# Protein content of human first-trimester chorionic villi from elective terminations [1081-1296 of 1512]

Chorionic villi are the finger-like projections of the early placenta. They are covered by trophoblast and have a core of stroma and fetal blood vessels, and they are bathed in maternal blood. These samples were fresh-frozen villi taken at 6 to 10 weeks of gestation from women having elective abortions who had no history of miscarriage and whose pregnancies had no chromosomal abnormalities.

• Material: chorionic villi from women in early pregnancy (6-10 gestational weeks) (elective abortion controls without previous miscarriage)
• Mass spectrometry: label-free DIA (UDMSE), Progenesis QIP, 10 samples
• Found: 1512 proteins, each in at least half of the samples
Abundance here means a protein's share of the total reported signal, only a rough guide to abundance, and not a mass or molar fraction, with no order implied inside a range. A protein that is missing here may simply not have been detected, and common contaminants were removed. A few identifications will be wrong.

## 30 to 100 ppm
gene_name	protein_name
ABHD12	Lysophosphatidylserine lipase ABHD12
ACAA1	3-ketoacyl-CoA thiolase, peroxisomal
ACOX3	Peroxisomal acyl-coenzyme A oxidase 3
ACSL4	Long-chain-fatty-acid--CoA ligase 4
ADCY8	Adenylate cyclase type 8
AFP	Alpha-fetoprotein
ANAPC2	Anaphase-promoting complex subunit 2
ANP32A	Acidic leucine-rich nuclear phosphoprotein 32 family member A
ANXA8	Annexin A8
AP2S1	AP-2 complex subunit sigma
AP3M1	AP-3 complex subunit mu-1
APCS	Serum amyloid P-component
ATAD3A	ATPase family AAA domain-containing protein 3A
ATP2A3	Sarcoplasmic/endoplasmic reticulum calcium ATPase 3
ATP5IF1	ATPase inhibitor, mitochondrial
ATP5PB	ATP synthase peripheral stalk subunit b, mitochondrial
ATP6V0D1	V-type proton ATPase subunit d 1
ATP6V1B2	V-type proton ATPase subunit B, brain isoform
BAG2	BAG family molecular chaperone regulator 2
BICD2	Protein bicaudal D homolog 2
C1QC	Complement C1q subcomponent subunit C
CABLES1	CDK5 and ABL1 enzyme substrate 1
CADPS	Calcium-dependent secretion activator 1
CAMK2B	Calcium/calmodulin-dependent protein kinase type II subunit beta
CAVIN1	Caveolae-associated protein 1
CCDC25	Coiled-coil domain-containing protein 25
CD59	CD59 glycoprotein
CDK20	Cyclin-dependent kinase 20
CEP120	Centrosomal protein of 120 kDa
CFL2	Cofilin-2
CLIC2	Chloride intracellular channel protein 2
CLIP1	CAP-Gly domain-containing linker protein 1
CMPK1	UMP-CMP kinase
CNN1	Calponin-1
COPG2	Coatomer subunit gamma-2
COTL1	Coactosin-like protein
COX6B1	Cytochrome c oxidase subunit 6B1
COX6C	Cytochrome c oxidase subunit 6C
CPT1A	Carnitine O-palmitoyltransferase 1, liver isoform
CROCCP3	Putative ciliary rootlet coiled-coil protein-like 2 protein
CSNK2A2	Casein kinase II subunit alpha'
CTTN	Src substrate cortactin
DARS1	Aspartate--tRNA ligase, cytoplasmic
DENND3	DENN domain-containing protein 3
DERL1	Derlin-1
DLAT	Dihydrolipoyllysine-residue acetyltransferase component of pyruvate dehydrogenase complex, mitochondrial
DNAJB6/DNAJB3	DnaJ homolog subfamily B member 6
DNAJC21	DnaJ homolog subfamily C member 21
DPM1	Dolichol-phosphate mannosyltransferase subunit 1
ECM1	Extracellular matrix protein 1
EFHD2	EF-hand domain-containing protein D2
EIF2S3B	Eukaryotic translation initiation factor 2 subunit 3B
EIF5	Eukaryotic translation initiation factor 5
EIF5A2	Eukaryotic translation initiation factor 5A-2
EMD	Emerin
ESAM	Endothelial cell-selective adhesion molecule
ESRP2	Epithelial splicing regulatory protein 2
FAF2	FAS-associated factor 2
FAM201A	Protein FAM201A
FANCA	Fanconi anemia group A protein
FBLN2	Fibulin-2
FKBP4	Peptidyl-prolyl cis-trans isomerase FKBP4
FUCA1	Tissue alpha-L-fucosidase
FYCO1	FYVE and coiled-coil domain-containing protein 1
GNA13	Guanine nucleotide-binding protein subunit alpha-13
GNAI1	Guanine nucleotide-binding protein G(i) subunit alpha-1
GNG12	Guanine nucleotide-binding protein G(I)/G(S)/G(O) subunit gamma-12
GNS	N-acetylglucosamine-6-sulfatase
GOLGA2	Golgin subfamily A member 2
H2AX/H2AC1	Histone H2AX
H3C1	Histone H3.1
H3C15/H3-4/H3-5	Histone H3.2
HACD3	Very-long-chain (3R)-3-hydroxyacyl-CoA dehydratase 3
HDDC2	5'-deoxynucleotidase HDDC2
HIC1	Hypermethylated in cancer 1 protein
HMGB1	High mobility group protein B1
HMGN1	Non-histone chromosomal protein HMG-14
HPF1	Histone PARylation factor 1
HSD17B12	Very-long-chain 3-oxoacyl-CoA reductase
HSP90AA2P	Heat shock protein HSP 90-alpha A2
HTRA1	Serine protease HTRA1
IDH3A	Isocitrate dehydrogenase [NAD] subunit alpha, mitochondrial
IGHG4	Immunoglobulin heavy constant gamma 4
IGHV3-48/IGHV3-21/IGHV3-11/…	Immunoglobulin heavy variable 3-48
IGKV3D-7/IGKV3-15/IGKV3-7	Immunoglobulin kappa variable 3D-7
ITGA5	Integrin alpha-5
ITIH4	Inter-alpha-trypsin inhibitor heavy chain H4
KAT6A	Histone acetyltransferase KAT6A
KCTD3	BTB/POZ domain-containing protein KCTD3
KLHL40	Kelch-like protein 40
KNG1	Kininogen-1
LAMA4	Laminin subunit alpha-4
LAP3	Cytosol aminopeptidase
LDAH	Lipid droplet-associated hydrolase
LGALS3	Galectin-3
LGALS4	Galectin-4
MAK	Serine/threonine-protein kinase MAK
MAP3K15	Mitogen-activated protein kinase kinase kinase 15
MAPRE1	Microtubule-associated protein RP/EB family member 1
MELTF	Melanotransferrin
MGAT1	Alpha-1,3-mannosyl-glycoprotein 2-beta-N-acetylglucosaminyltransferase
MPO	Myeloperoxidase
MRPS31	Small ribosomal subunit protein mS31
MRTO4	mRNA turnover protein 4 homolog
MTHFD1L	Monofunctional C1-tetrahydrofolate synthase, mitochondrial
MTUS2	Microtubule-associated tumor suppressor candidate 2
NHERF1	Na(+)/H(+) exchange regulatory cofactor NHE-RF1
NME8	Thioredoxin domain-containing protein 3
NR2F2/NR2F1	COUP transcription factor 2
NUDT21	Cleavage and polyadenylation specificity factor subunit 5
ORM1	Alpha-1-acid glycoprotein 1
ORM2	Alpha-1-acid glycoprotein 2
PABPC1L2A	Polyadenylate-binding protein 1-like 2
PCBP2	Poly(rC)-binding protein 2
PGAM2	Phosphoglycerate mutase 2
PGD	6-phosphogluconate dehydrogenase, decarboxylating
PGK2	Phosphoglycerate kinase 2
PGLYRP2	N-acetylmuramoyl-L-alanine amidase
PKLR	Pyruvate kinase PKLR
PKP3	Plakophilin-3
PLOD1	Procollagen-lysine,2-oxoglutarate 5-dioxygenase 1
PLXNA2	Plexin-A2
PLXNA4	Plexin-A4
PNMA1	Paraneoplastic antigen Ma1
POTEI	POTE ankyrin domain family member I
POTEKP	Putative beta-actin-like protein 3
PPIAL4A/PPIAL4E/PPIAL4F/…	Peptidyl-prolyl cis-trans isomerase A-like 4A
PPOX	Protoporphyrinogen oxidase
PSG2	Pregnancy-specific beta-1-glycoprotein 2
PSG5	Pregnancy-specific beta-1-glycoprotein 5
PSMA1	Proteasome subunit alpha type-1
PSMA2	Proteasome subunit alpha type-2
PSMA5	Proteasome subunit alpha type-5
PSME2	Proteasome activator complex subunit 2
PTBP3	Polypyrimidine tract-binding protein 3
PYGB	Glycogen phosphorylase, brain form
RAB11A	Ras-related protein Rab-11A
RAB1A	Ras-related protein Rab-1A
RAB21	Ras-related protein Rab-21
RAB3C	Ras-related protein Rab-3C
RAB8A	Ras-related protein Rab-8A
RAC1/RAC3	Ras-related C3 botulinum toxin substrate 1
RAD23A	UV excision repair protein RAD23 homolog A
RBMXL1	RNA binding motif protein, X-linked-like-1
RCC1	Regulator of chromosome condensation
RHOC	Rho-related GTP-binding protein RhoC
RILP	Rab-interacting lysosomal protein
RPGRIP1L	Protein fantom
RPL35A	Large ribosomal subunit protein eL33
RPL36A	Large ribosomal subunit protein eL42
RPL38	Large ribosomal subunit protein eL38
RPS23	Small ribosomal subunit protein uS12
RPS27L/RPS27	Ribosomal protein eS27-like
RPS4Y1	Small ribosomal subunit protein eS4, Y isoform 1
RPS6KC1	Ribosomal protein S6 kinase delta-1
RTRAF	RNA transcription, translation and transport factor protein
RXRA	Retinoic acid receptor RXR-alpha
SCAMP2	Secretory carrier-associated membrane protein 2
SCAMP3	Secretory carrier-associated membrane protein 3
SCARB1	Scavenger receptor class B member 1
SCCPDH	Saccharopine dehydrogenase-like oxidoreductase
SCFD1	Sec1 family domain-containing protein 1
SEC24C	Protein transport protein Sec24C
SERPINC1	Antithrombin-III
SF3B3	Splicing factor 3B subunit 3
SLC25A24	Mitochondrial adenyl nucleotide antiporter SLC25A24
SLPI	Antileukoproteinase
SNAPC1	snRNA-activating protein complex subunit 1
SNAPC5	snRNA-activating protein complex subunit 5
SNRPB2/SNRPA	U2 small nuclear ribonucleoprotein B''
SNRPD1	Small nuclear ribonucleoprotein Sm D1
SNRPD3	Small nuclear ribonucleoprotein Sm D3
SNX3	Sorting nexin-3
SOD2	Superoxide dismutase [Mn], mitochondrial
SPTLC3	Serine palmitoyltransferase 3
SREK1	Splicing regulatory glutamine/lysine-rich protein 1
SRRM1	Serine/arginine repetitive matrix protein 1
SRSF10	Serine/arginine-rich splicing factor 10
SRSF6	Serine/arginine-rich splicing factor 6
STBD1	Starch-binding domain-containing protein 1
STIM1	Stromal interaction molecule 1
SUGT1	Protein SGT1 homolog
TBL1XR1	F-box-like/WD repeat-containing protein TBL1XR1
TCAF1	TRPM8 channel-associated factor 1
TEKT4	Tektin-4
TGOLN2	Trans-Golgi network integral membrane protein 2
THY1	Thy-1 membrane glycoprotein
TLK1	Serine/threonine-protein kinase tousled-like 1
TMED4	Transmembrane emp24 domain-containing protein 4
TMED9	Transmembrane emp24 domain-containing protein 9
TMPO	Lamina-associated polypeptide 2, isoform alpha
TMX1	Thioredoxin-related transmembrane protein 1
TNFAIP8	Tumor necrosis factor alpha-induced protein 8
TOM1	Target of Myb1 membrane trafficking protein
TOMM70	Mitochondrial import receptor subunit TOM70
TOP2B	DNA topoisomerase 2-beta
TRBV24-1	T cell receptor beta variable 24-1
TTBK1	Tau-tubulin kinase 1
TUBA8	Tubulin alpha-8 chain
TUBB1	Tubulin beta-1 chain
TUBB6	Tubulin beta-6 chain
TUBB8	Tubulin beta-8 chain
TWIST1	Twist-related protein 1
TXNL1	Thioredoxin-like protein 1
UBE2L3	Ubiquitin-conjugating enzyme E2 L3
UBQLN1	Ubiquilin-1
UFL1	E3 UFM1-protein ligase 1
UQCC4	Ubiquinol-cytochrome c reductase complex assembly factor 4
URGCP	Up-regulator of cell proliferation
VPS26A	Vacuolar protein sorting-associated protein 26A
VWA1	von Willebrand factor A domain-containing protein 1
XRN1	5'-3' exoribonuclease 1
YES1	Tyrosine-protein kinase Yes
ZC3H11B	Zinc finger CCCH domain-containing protein 11B
ZFYVE19	Abscission/NoCut checkpoint regulator
ZNRF2	E3 ubiquitin-protein ligase ZNRF2